== ctsR Transcriptional regulator CtsR in Staphylococcus aureus ==

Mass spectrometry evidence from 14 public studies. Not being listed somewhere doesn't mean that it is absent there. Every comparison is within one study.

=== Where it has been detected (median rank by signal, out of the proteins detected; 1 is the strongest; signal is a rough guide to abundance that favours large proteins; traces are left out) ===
* cultured cells	no. 850 of 1500 (11 studies, middle half 580 to 950)

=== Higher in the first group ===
* crizotinib (0.5x MIC, 1 h) vs untreated [S. aureus Newman cultured in TSB]: 1.7× (n=3)
* 6 µM L15 (5 h) vs DMSO [Staphylococcus aureus USA300 Lac (JE2) cells]: 6.2× (n=4)
* 6 h vs 3 h of growth [cells of Staphylococcus aureus USA300 LAC grown in TSB]: 1.5× (n=4)
* 16 h vs 3 h of growth [cells of Staphylococcus aureus USA300 LAC grown in TSB]: 3.2× (n=4)
* growth on bovine serum vs growth on BHI [Staphylococcus aureus JE2 (MRSA) cultures grown on agar]: 2.8× (n=5)
* growth in milk vs growth on BHI [Staphylococcus aureus JE2 (MRSA) cultures grown on agar]: 2.4× (n=5)
* TiO2 nanotube surface vs plain 3D-printed titanium surface [Staphylococcus aureus NCTC 8325 bacteria adhered to 3D-printed Ti-6Al-4V ELI surfaces for 8 h]: quantified only in TiO2 nanotubes (n=3)

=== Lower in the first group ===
* stp deletion vs wild type [Staphylococcus aureus cultures exposed to acidic DMEM]: 1.8× (n=4)
* A549 cell infection environment vs TSB medium [ciprofloxacin-sensitive Staphylococcus aureus (strain NCTC 8325 background)]: 1.6× (n=3)
* ciprofloxacin-resistant vs ciprofloxacin-sensitive strain, both in TSB medium [ciprofloxacin-resistant Staphylococcus aureus (strain NCTC 8325 background) vs ciprofloxacin-sensitive Staphylococcus aureus (strain NCTC 8325 background)]: 1.9× (n=3)
* cefazolin (16 µg/mL) vs untreated [Staphylococcus aureus USA300 JE2 cultures in BHI broth]: 2.6× (n=3)

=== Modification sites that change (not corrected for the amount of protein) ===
* S40 phosphorylation (Q2G0P8): stp deletion vs wild type [Staphylococcus aureus cultures exposed to acidic DMEM]: quantified only in wild type (n=4)